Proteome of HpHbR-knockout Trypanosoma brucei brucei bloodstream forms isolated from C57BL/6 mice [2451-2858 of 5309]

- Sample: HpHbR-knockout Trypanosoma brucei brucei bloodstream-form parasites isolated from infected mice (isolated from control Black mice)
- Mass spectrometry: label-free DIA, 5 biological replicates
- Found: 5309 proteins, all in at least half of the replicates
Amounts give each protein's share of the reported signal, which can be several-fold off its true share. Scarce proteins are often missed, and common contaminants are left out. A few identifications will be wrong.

Gene	Protein name	Matched species	Amount (ppm)
Tb927.8.6320	hypothetical protein, conserved		30
Tb927.7.5290	hypothetical protein, conserved		30
Tb927.6.1430	TRAF domain-containing protein		30
Tb927.7.180	Trypanosomal VSG domain containing protein, putative		30
Tb927.1.2600	pumilio/PUF RNA binding protein 9	Trypanosoma brucei	30
Tb927.1.3450	Uncharacterized protein	Trypanosoma brucei	30
Tb927.7.2750	calcium/calmodulin-dependent protein kinase, putative		30
Tb927.9.10350	Snf7, putative		30
Tb927.9.2050	membrane protein YIP1, putative		30
Tb927.3.950	2OG-Fe(II) oxygenase superfamily, putative		30
Tb927.5.2180	hypothetical protein, conserved		30
Tb927.11.8450	Amastin surface glycoprotein, putative		30
Tb927.11.460	predicted WD40 repeat protein		30
Tb927.7.830	telomerase-associated protein, putative		30
Tb927.11.15350	RNA-binding protein, putative		30
Tb927.7.2200	mitochondrial import inner membrane translocase subunit tim9		30
Tb927.1.540	DNA-directed RNA polymerase III, putative	Trypanosoma brucei	30
Tb927.7.6820	hypothetical protein, conserved		30
Tb927.11.6320	MRB1-associated protein		30
Tb927.11.1390	class I transcription factor A, subunit 1		30
Tb927.8.2060	Concanavalin A-like lectin/glucanases superfamily/Beige/BEACH domain containing protein, putative		30
Tb927.11.10660	Basal body protein		30
Tb927.1.4720	SET domain protein 3	Trypanosoma brucei	30
Tb927.11.10520	kinetoplastid kinetochore protein 2		30
Tb927.7.540	chaperone protein DnaJ, putative		29
Tb927.3.3360	acyltransferase, putative		29
Tb927.3.2870	multicopper oxidase, putative		29
Tb927.10.14360	U2 small nuclear ribonucleoprotein 40K		29
Tb927.2.4510	cdc2-related kinase 9		29
Tb927.5.4150	hypothetical protein, conserved		29
Tb927.5.580	prefoldin subunit, putative		29
Tb927.6.3700	peptidyl-tRNA hydrolase PTH2, putative		29
Tb927.7.5720	WD40 repeat-containing protein		29
Tb927.11.11790	R3H domain containing protein, putative		29
Tb927.6.1960	glycosyltransferase family 28 protein, putative		29
Tb927.11.15690	U5 snRNP-associated 102 kDa protein, putative		29
Tb927.9.2580	deoxyhypusine hydroxylase, putative		29
Tb927.5.1150	RNA helicase Prp43		29
Tb927.10.7710	40S ribosomal protein S8, putative		29
Tb927.11.2200	DNA-directed RNA polymerase II, putative		29
Tb927.11.10960	2OG-Fe(II) oxygenase superfamily, putative		29
Tb927.9.2650	Present in the outer mitochondrial membrane proteome 2		29
Tb927.1.3390	Eukaryotic protein of unknown function (DUF866), putative	Trypanosoma brucei	29
Tb11.v5.0775	methyltransferase domain containing protein, putative		29
Tb927.2.1800	DNA polymerase delta catalytic subunit, putative		29
Fgb	Fibrinogen beta chain	Mus musculus	29
Tb927.6.590	mitochondrial ATP synthase subunit ATPEG3		29
Tb927.7.5820	Monooxygenase, putative		29
Tb927.6.3090	microtubule associated protein xmap215		29
Tb927.4.5040	dihydrolipoamide dehydrogenase		29
Tb927.11.4530	N-acetyltransferase subunit ARD1		29
Tb927.4.2840	microtubule inner protein MC11		29
Tb927.6.1190	Plus-3 domain/Zinc finger, C3HC4 type (RING finger), putative		29
Tb927.10.3900	CAMK/CAMKL family protein kinase, putative		29
Tb927.7.2380	hypothetical protein, conserved		29
Tb927.8.5720	tRNA (guanine(37)-N1)-methyltransferase		29
Tb11.v5.0738	thymidylate kinase, putative		29
Tb927.10.13970	uracil-DNA glycosylase, putative		29
Tb927.10.1690	cytosolic Fe-S cluster assembly factor NBP35, putative		29
Tb927.11.10210	hypothetical protein, conserved		29
Tb927.11.4350	SUMO-interacting motif-containing protein		29
Tb927.10.880	thymidine kinase		29
TB927.1.640	BRCA2 OB1 domain-containing protein	Trypanosoma brucei	29
Tb927.9.2550	KATNIP domain-containing protein		29
Tb927.5.3190	hypothetical protein, conserved		29
Tb927.11.1080	Nucleolar protein 60		29
Tb927.10.11380	hypothetical protein, conserved		29
Tb927.11.9780	Nucleoporin NUP119		29
Tb927.9.4370	GTPase activating protein, putative		29
Ttr	Transthyretin	Mus musculus	28
Tb927.11.16230	Rna14-like protein		28
Tb927.10.4780	GPI inositol deacylase precursor		28
Tb927.11.3320	ras-like small GTPase, putative		28
Tb927.10.530	Plasma-membrane choline transporter, putative		28
Tb11.v5.0163	HD domain containing protein, putative		28
Tb927.3.880	Ankyrin repeats (3 copies), putative		28
Tb927.11.5350	myo-inositol/proton symporter (MIT)		28
Tb927.11.12500	hypothetical protein, conserved		28
Tb927.8.4510	Nucleoside diphosphate kinase 4		28
Tb927.9.9750	membrane- trafficking protein, putative		28
Tb11.v5.0406	glycerol uptake protein, putative		28
Tb927.9.2760	EB1-like C-terminal motif containing protein, putative		28
Tb927.2.4650	hypothetical protein, conserved		28
Tb927.10.1280	Domain of unknown function (DUF4499), putative		28
Tb927.4.400	Double RNA binding domain protein 7		28
Tb927.4.2430	Endonuclease/Exonuclease/phosphatase family, putative		28
Tb927.10.5660	heat shock protein, putative		28
Tb927.11.1720	hypothetical protein, conserved		28
Tb927.10.7470	RNA-binding protein, putative		28
Tb927.11.15400	synaptobrevin, putative		28
Tb927.10.5020	Eukaryotic translation initiation factor 4E type 5		28
Tb927.11.10040	hypothetical protein, conserved		28
Tb927.7.5770	Nuclear Dbf2-related kinase		28
Tb927.7.6900	Sister chromatid cohesion protein 1		28
Tb927.6.3280	cyclosome subunit 1, putative		28
Tb927.8.3950	hypothetical protein, conserved		28
Tb927.3.4910	signal peptide peptidase, putative		28
Tb927.9.5490	cation transporter, putative		28
Tb927.5.3230	hypothetical protein, conserved		28
Tb927.2.2950	Nop14-like family, putative		28
Tb927.8.5710	recombination initiation protein NBS1, putative		28
Tb927.5.3600	ATP-dependent DEAD/H RNA helicase, putative		28
Tb927.10.10350	STE/STE11 serine/threonine-protein kinase, putative		28
Tb927.4.4160	RNA-editing substrate binding complex protein RESC12		28
Tb927.8.2390	hypothetical protein, conserved		28
Tb927.5.2640	nicotinamide/nicotinic acid mononucleotide adenylyltransferase		28
Tb927.10.10830	RNA-editing substrate binding complex protein RESC13		28
Tb927.10.4740	nucleolar RNA-binding protein, putative		28
Tb927.8.5370	hypothetical protein, conserved		28
Tb927.8.2600	WD domain, G-beta repeat/BING4CT (NUC141) domain containing protein, putative		28
Tb927.10.3390	predicted TLD domain protein		28
Tb927.11.10370	glycosyl hydrolase-like protein		28
Tb927.2.2190	histone deacetylase 3		28
Tb927.4.1840	Carboxypeptidase-like protein		28
Tb927.5.1140	choline/ethanolamine kinase		28
Tb927.7.3870	hypothetical protein, conserved		28
Tb927.8.5960	coiled-coil domain-containing protein 153, putative		28
Tb927.11.9320	hypothetical protein, conserved		27
Tb927.11.9190	Serine/threonine-protein kinase VPS15		27
Tb927.10.9400	splicing factor 1		27
Tb927.5.1670	EARP and GARP complex-interacting protein 1, putative		27
Tb927.6.2370	ubiquitin-protein ligase, putative		27
Tb11.v5.0968	hypothetical protein, conserved		27
Tb927.9.2290	hypothetical protein, conserved		27
DHSp	Deoxyhypusine synthase regulatory subunit	Trypanosoma brucei	27
Tb927.10.11890	hypothetical protein, conserved		27
Tb927.9.9810	hypothetical protein, conserved		27
Tb927.7.5300	C2 domain/Ankyrin repeats (3 copies), putative		27
Tb927.11.2120	Nucleolar complex protein 1, putative		27
Tb927.1.4410	SUMO-interacting motif-containing protein	Trypanosoma brucei	27
Tb927.8.7200	Region in Clathrin and VPS, putative		27
Tb11.v5.0215	iron/ascorbate oxidoreductase family protein, putative	Trypanosoma brucei	27
Tb927.9.12450	class I transcription factor A, subunit 2		27
Tb927.6.4960	Zinc finger CCCH domain-containing protein 47		27
Tb927.10.3790	hypothetical protein, conserved		27
Tb927.11.9850	hypothetical protein, conserved		27
Tb927.9.14410	RNA 3'-terminal phosphate cyclase, putative		27
Tb927.11.10900	Component of motile flagella 9		27
Tb927.9.12340	EF-hand domain-containing protein		27
Tb927.10.2510	hypothetical protein, conserved		27
Tb927.11.11000	Calponin homology (CH) domain containing protein, putative		27
Tb927.11.11510	hd phosphohydrolase family protein		27
Tb927.7.5730	hypothetical protein, conserved		27
Tb927.3.2270	Clp1 family protein, putative		27
Tb927.10.2670	hypothetical protein, conserved		27
Tb927.3.2330	kinetoplastid kinetochore protein 17		27
Tb927.9.4850	leucine-rich repeat protein (LRRP), putative		27
Tb927.6.3160	splicing factor 3a, putative		27
Tb927.7.640	hypothetical protein, conserved		27
Tb927.3.1560	TRF-Interacting Factor 2		27
Tb927.11.12110	RNA helicase, putative		27
Tb927.11.1350	calcium uniporter protein, mitochondrial		27
Tb927.11.2510	NUC173 domain containing protein, putative		27
Tb927.10.360	EF-hand domain pair, putative		27
Tb927.8.7090	Component of IIS longevity pathway SMK-1, putative		27
Tb927.5.4060	Nicastrin, putative		27
Tb927.3.4490	protein farnesyltransferase alpha subunit, putative		27
Tb927.7.2720	translation initiation factor SUI1, putative		27
Tb927.10.13130	UTP-glucose-1-phosphate uridylyltransferase		27
Tb927.4.1680	ZFP family member, putative		27
SIR2rp1	NAD-dependent protein deacetylase SIR2rp1	Trypanosoma brucei	27
Tb927.9.2060	ADP-ribosylation factor family, putative		27
Tb927.11.7420	phosphoadenosine phosphosulfate reductase-like protein		27
Tb927.2.1920	expression site-associated gene 5 (ESAG5) protein, putative		27
Tb927.10.4950	U2 small nuclear ribonucleoprotein 16.5K		27
Tb927.8.6280	cyclophilin-type peptidyl-prolyl cis-trans isomerase, putative		27
Tb927.4.3620	serine threonine-protein phosphatase PP1, putative		27
Tb927.10.8330	S. cerevisiae PSP1 homologue, putative		27
VTC1	Vacuolar transporter chaperone complex subunit 1	Trypanosoma brucei	27
Tb927.11.16350	hypothetical protein, conserved		27
Tb927.9.9020	ribosome-interacting GTPase 2, putative		27
Tb927.7.7450	GTP-binding protein, putative		27
Tb927.3.1260	hypothetical protein, conserved		27
Tb927.10.11610	SKP1-like protein		27
Tb927.9.7760	DENN (AEX-3) domain containing protein, putative		26
Tb927.7.4340	Protein of unknown function (DUF1253), putative		26
Tb927.3.4620	AAA domain containing protein, putative		26
Tb927.11.15630	NOL1/NOP2/sun family, putative		26
Tb927.6.3000	sphingolipid delta 4 desaturase, putative		26
Tb927.10.3080	methionine biosynthetic protein, putative		26
Tb927.8.7450	myosin heavy chain kinase A, putative		26
Tb927.8.5490	Nucleolar protein,Nop52, putative		26
Tb927.2.4830	TFIIF-stimulated CTD phosphatase, putative		26
Tb927.4.3150	NUFIP body protein 1		26
Tb927.1.2730	conserved protein, unknown function	Trypanosoma brucei	26
Tb927.10.5010	Elongation factor G1, mitochondrial, putative		26
Tb927.9.9580	tubulin tyrosine ligase protein, putative		26
Tb927.11.2840	magnesium-dependent phosphatase-1/HAD phosphatase, family IIIC, putative		26
Tb927.6.1830	Cleavage stimulation factor subunit 50, putative		26
Tb927.3.3640	bardet-biedl syndrome 7 protein		26
Tb927.11.4170	kinetoplastid-specific dual specificity phosphatase, putative		26
Tb927.11.4010	hypothetical protein, conserved		26
Tb927.5.1250	GAF domain/TIP41-like family, putative		26
Tb927.11.11660	tRNA methyltransferase complex GCD14 subunit, putative		26
Tb927.8.3470	Vesicle transport v-SNARE protein N-terminus, putative		26
Tb927.10.2780	DNA-directed RNA polymerase III subunit C1		26
Tb927.2.4980	EMG1/NEP1 methyltransferase, putative		26
Tb927.8.3590	hypothetical protein, conserved		26
Tb927.4.2650	Regulator of chromosome condensation (RCC1) repeat, putative		26
Tb927.4.790	hypothetical protein, conserved		26
Tb927.8.2950	hypothetical protein, conserved		26
Tb927.11.13380	VSG Exclusion Protein 2		26
Tb927.11.5750	SUMO-interacting motif-containing protein		26
Tb927.10.4160	predicted zinc finger protein		26
Tb927.11.11880	EF-hand domain-containing protein		26
Tb927.7.3220	ChaC-like protein, putative		26
Tb927.11.2280	BRO1-like domain/ALIX V-shaped domain binding to HIV, putative		26
Tb927.8.1140	hypothetical protein, conserved		26
Tb927.10.13220	cyclophilin type peptidyl-prolyl cis-trans isomerase, putative		26
Tb927.3.1170	TAP42-like family, putative		26
Tb927.10.5000	hypothetical protein, conserved		26
Tb927.9.7670	hypothetical protein, conserved		26
Tb927.11.13540	hypothetical protein, conserved		26
Tb927.1.4760	Vacuolar sorting protein 39 domain 1/Vacuolar sorting protein 39 domain 2, putative	Trypanosoma brucei	26
Tb927.11.10940	hypothetical protein, conserved		26
Tb927.11.7890	zinc finger CCCH domain containing protein 44		26
Tb11.v5.0180	hypothetical protein, conserved		26
Tb927.11.16850	Golgi transport complex subunit 5, putative		26
Tb927.4.5180	tousled-like kinase I		26
Tb927.10.8670	hypothetical protein, conserved		26
Tb927.11.8790	target SNARE, putative		26
Tb07.11L3.100	SUMO-interacting motif-containing protein	Trypanosoma brucei	26
Tb927.6.2440	Mo25-like, putative		26
Tb927.11.3690	Alpha/beta hydrolase family, putative		26
Tb927.11.3470	endosomal integral membrane protein, putative		26
Tb927.5.3850	XRN 5'-3' exonuclease N-terminus, putative		26
Tb927.11.11720	FG-GAP repeat protein, putative		26
Dnah5	Dynein axonemal heavy chain 5	Mus musculus	26
Tb927.7.1220	hypothetical protein, conserved		26
Tb927.10.2760	ATPase family associated with various cellular activities (AAA), putative		26
Tb927.11.1160	Region in Clathrin and VPS, putative		26
Tb927.7.3310	Radial spoke head 1 homolog, putative		26
Tb927.11.4930	Phosducin, putative		26
Tb927.11.14450	hypothetical protein, conserved		26
Tb927.10.1540	zinc finger protein family member, putative		26
Tb927.11.7100	cytoplasmic translation machinery associated protein, putative		26
Tb11.v5.0485	hypothetical protein, conserved		26
Tb927.3.4260	Acetyl-CoA hydrolase		26
Tb927.6.3030	ATPase, putative		26
Tb927.6.2830	GTPase activating protein, conserved		26
Tb927.8.4160	hypothetical protein, conserved		26
Tb927.11.7520	hypothetical protein, conserved		26
Tb11.v5.0553	ubiquitin hydrolase, putative		26
Tb927.11.8190	DNA repair protein RAD51		26
Tb927.8.4370	hypothetical protein, conserved		26
Tb927.6.2710	E3 ubiquitin-protein ligase HEL2, putative		26
Tb927.6.1970	nuclear cap binding protein		26
Tb927.11.12650	palmitoyl acyltransferase 5, putative		26
Tb927.11.6010	conserved protein, unknown function		26
Tb927.9.2980	hypothetical protein, conserved		26
Tb927.11.8150	ULK family pseudokinase, putative		25
Tb927.11.10650	Adaptor protein complex AP-3 subunit beta-3		25
Tb927.11.9960	Protein of unknown function (DUF2870), putative		25
Tb927.6.3210	Adenylate kinase, nuclear		25
Tb927.8.8310	chaperone protein DnaJ, putative		25
Tb927.10.15870	RNA binding protein, putative		25
Tb927.2.5280	Enriched in surface-labeled proteome protein 1		25
Tb927.5.4100	WD domain, G-beta repeat, putative		25
Tb927.11.6100	hypothetical protein, conserved		25
Tb11.v5.0638	serine carboxypeptidase III precursor, putative		25
Tb927.9.13280	Double RNA binding domain protein 9		25
Tb927.5.3240	hypothetical protein, conserved		25
Tb927.10.4220	hypothetical protein, conserved		25
Tb927.8.4130	class I transcription factor A, subunit 5b		25
Tb927.9.10710	hsp70 subfamily B suppressor 1		25
Tb927.11.6350	Bromodomain factor 7		25
Tb927.3.3800	hypothetical protein, conserved		25
Tb927.11.5700	hypothetical protein, conserved		25
Tb927.9.15400	ankyrin-repeat protein, putative		25
Tb927.9.12040	cap-specific 2'-O-methyltransferase		25
Tb927.2.5860	hypothetical protein, conserved		25
Tb11.v5.0397	ATP-dependent zinc metallopeptidase, putative		25
Tb927.2.1860	RNA-editing substrate binding complex protein RESC9		25
Tb927.11.5050	fumarate hydratase, class I		25
Tb927.10.14110	13 kDa deflagellation-inducible protein, putative		25
Tb927.3.3650	hypothetical protein, conserved		25
Tb927.7.1560	TPR repeat, putative		25
Tb927.11.2860	hypothetical protein, conserved		25
Tb927.7.2470	GTPase activating protein, putative		25
Tb927.8.3000	hypothetical protein, conserved		25
Tb927.11.3260	mitochondrial DNA polymerase I protein D, putative		25
Tb11.v5.1013	Protein prenyltransferase alpha subunit repeat, putative		25
Tb927.6.2020	Bardet-Biedl syndrome 2 protein		25
Tb927.9.12000	LEM3 (ligand-effect modulator 3) family / CDC50 family, putative		25
Tb927.9.12320	cystathione gamma lyase, putative		25
Tb927.3.4560	5'-AMP-activated protein kinase catalytic subunit alpha, putative	Trypanosoma brucei	25
Tb927.11.12220	catalytic subunit of the vacuolar transporter chaperone 4		25
Tb927.7.1620	Cleavage factor I 25 kDa subunit, putative		25
Tb927.11.13470	PPPDE putative peptidase domain containing protein, putative		25
Tb927.11.840	sodium/hydrogen exchanger, putative		25
Tb927.3.2980	Mitochondrial iron transporter		25
Tb927.2.2270	hypothetical protein, conserved		25
Tb927.10.10030	hypothetical protein, conserved		25
Tb927.10.11520	mitochondrial import inner membrane translocase subunit tim13		25
Tb927.8.5050	OTU-like cysteine protease, putative		25
Tb927.8.5630	dihydroorotase, putative		25
Tb927.8.3050	Chitobiase/beta-hexosaminidase C-terminal domain containing protein, putative		25
Tb927.6.2220	hypothetical protein, conserved		25
Tb927.10.15080	WD40 Repeat 1		25
Tb927.3.1400	Alpha-tubulin N-acetyltransferase	Trypanosoma brucei	24
Tb927.2.1850	Tetratricopeptide repeat, putative		24
Tb927.10.3570	RNA editing exonuclease 2		24
Tb927.7.4030	hypothetical protein, conserved		24
Tb927.11.4160	predicted C2 domain protein		24
Tb927.9.6760	hypothetical protein, conserved		24
Tb927.8.5400	hypothetical protein, conserved		24
Tb927.5.990	hypothetical protein, conserved		24
Tb927.10.370	calcineurin B subunit, putative		24
Tb927.8.6380	hypothetical protein, conserved		24
Tb927.11.5550	DNA polymerase theta		24
Tb927.7.7440	hypothetical protein, conserved		24
Tb927.8.1250	Sel1 repeat, putative		24
TUBB3	Tubulin beta-3 chain	Mus musculus	24
Tb927.11.3700	Uncharacterised ACR, YagE family COG1723, putative		24
Tb927.8.6770	WD domain, G-beta repeat, putative		24
Tb927.11.4970	Chromatin assembly factor 1 subunit C		24
Tb927.9.11500	anaphase-promoting complex subunit 2		24
Tb927.3.4140	hypothetical protein, conserved		24
Tb927.11.10860	20S-pre-rRNA D-site endonuclease NOB1		24
Tb927.11.1750	hypothetical protein, conserved		24
Tb927.7.6680	STE/STE11 serine/threonine-protein kinase, putative		24
Tb927.4.1970	Domain of unknown function DUF21, putative		24
Tb927.5.2520	TPR repeat, putative		24
Tb927.11.6500	40S ribosomal protein S21, putative		24
Tb927.10.2790	Conserved oligomeric complex COG6, putative		24
Tb927.10.4990	cdc2-related kinase 3		24
Tb927.8.4930	hypothetical protein, conserved		24
Tb927.9.3590	monothiol glutaredoxin, putative		24
Tb927.11.9210	NOL1/NOP2/sun family, putative		24
Tb927.11.5360	aldo/keto reductase, putative		24
Tb927.8.1360	Dynein heavy chain, N-terminal region 2, putative		24
Tb927.10.11680	Voltage-gated Chloride channel Like 2		24
Tb927.11.2235	hypothetical protein		24
Tb927.11.8080	btb/poz domain containing protein, putative		24
Tb927.2.5120	Vesicle-associated membrane protein 7		24
Tb927.8.8160	SUMO-interacting motif-containing protein		24
Tb927.10.10330	Anaphase-promoting complex subunit CDC27		24
Tb927.4.310	SPRY domain/HECT-domain (ubiquitin-transferase), putative		24
Tb927.11.15560	Nucleoporin NUP53a		24
Tb927.8.5260	60S ribosomal protein L39, putative		24
Tb927.11.7750	MSP-A, putative		24
Tb927.10.7770	hypothetical protein		24
Tb927.7.7030	zinc-finger of a C2HC-type, putative		24
Tb927.11.5030	hypothetical protein, conserved		24
Tb927.3.2280	vacuolar sorting protein 33 , putative		24
Tb927.10.13020	Vacuolar protein sorting-associated protein 16 homolog, putative		24
Tb927.11.7820	endonuclease/exonuclease/phosphatase, putative		24
Tb927.11.3060	Phosphate transport (Pho88), putative		24
Tb927.11.2330	molybdopterin synthase sulphurylase protein, putative		24
Tb927.8.6510	ubiquitin carrier protein, putative, ubiquitin-conjugating enzyme E2, putative, ubiquitin-protein ligase, putative		24
Tb927.6.3540	zinc-finger protein, conserved		24
Tb927.8.920	ubiquitin-conjugating enzyme E2, putative		24
Tb927.8.3340	hypothetical protein, conserved		24
Tb927.4.2630	ATP-dependent DEAD/H RNA helicase, putative		24
Tb07.11L3.90	zinc finger protein family member, putative		24
Tb927.10.6990	zinc finger protein, FYVE/PHD-type, putative		24
Tb927.3.5290	C2 domain-containing protein		24
Tb927.8.6050	hypothetical protein, conserved		24
Tb927.8.3780	MORN repeat, putative		24
Tb927.2.1890	E2-like ubiquitin-conjugation enzyme		24
Tb927.6.3250	C2H2 type zinc-finger (2 copies), putative		24
Tb927.11.6840	hypothetical protein, conserved		24
Tb927.10.3350	major facilitator superfamily, putative		23
Tb927.9.14290	Cytokinesis initiation factor 2		23
Tb927.7.2350	hypothetical protein, conserved		23
Tb927.10.2650	hypothetical protein, conserved		23
Tb927.11.3890	N(2), N(2)-dimethylguanosine tRNA methyltransferase, putative		23
Tb927.10.13610	zinc-finger of a C2HC-type/Double zinc ribbon, putative		23
Tb927.7.6790	hypothetical protein, conserved		23
Tb11.v5.0325	retrotransposon hot spot (RHS) protein, putative		23
Tb927.7.300	UDP-Gal or UDP-GlcNAc-dependent glycosyltransferase, putative		23
Tb927.1.1620	ATP-dependent DEAD/H RNA helicase, putative	Trypanosoma brucei	23
Tb927.7.1290	ER membrane protein complex subunit 7		23
Tb927.3.4380	sorting assembly machinery 50 kDa subunit, putative		23
Tb927.10.6220	5'-3' exoribonuclease D		23
Tb05.5K5.60	RRP15-like protein, putative		23
Tb927.9.6430	Rab geranylgeranyl transferase component A, putative		23
Tb927.7.7280	RNA-binding protein, putative		23
Tb927.9.11720	Iron-sulfur cluster assembly protein		23
Tb927.4.2820	hypothetical protein, conserved		23
Tb927.11.9180	ADP-ribosylation factor GTPase activating protein, putative		23
Tb927.8.6870	hypothetical protein, conserved		23
Tb927.2.4530	hypothetical protein, conserved		23
Tb927.9.9140	hypothetical protein, conserved		23
Tb927.10.2310	hypothetical protein, conserved		23
Tb927.10.13250	WD40 repeat-containing protein		23
Tb927.10.6410	DNA mismatch repair protein MSH6		23
Tb927.11.15180	hypothetical protein, conserved		23
Saa1	Serum amyloid A-1 protein	Mus musculus	23
Tb927.10.3870	hypothetical protein, conserved		23
Tb927.10.3970	hypothetical protein, conserved		23
Tb927.6.4680	hypothetical protein, conserved		23
Tb927.11.13010	EF-hand domain pair, putative		23
Tb927.11.14990	hypothetical protein, conserved		23
Tb927.5.3430	ubiquitin-activating enzyme E1, putative		23
Tb927.10.7940	methyltransferase, putative		23
Tb927.6.4220	mitogen-activated protein kinase 5		23
Tb927.5.2680	EF-hand domain-containing protein		23
Tb927.3.1280	NPL4 family, putative		23
Tb927.10.3140	Basal body protein		23
Tb927.6.4260	hypothetical protein, conserved		23
Tb11.02.5090	trimethylguanosine synthase		23
Tb927.4.860	hypothetical protein, conserved		23
Tb927.9.12790	dolichol kinase, putative		23
Tb927.11.12380	hypothetical protein, conserved		23
Tb927.11.13000	phospholipid-transporting ATPase, putative		23
Tb927.7.1830	hypothetical protein, conserved		23
Tb927.4.810	expression site-associated gene 5 (ESAG5) protein, putative		23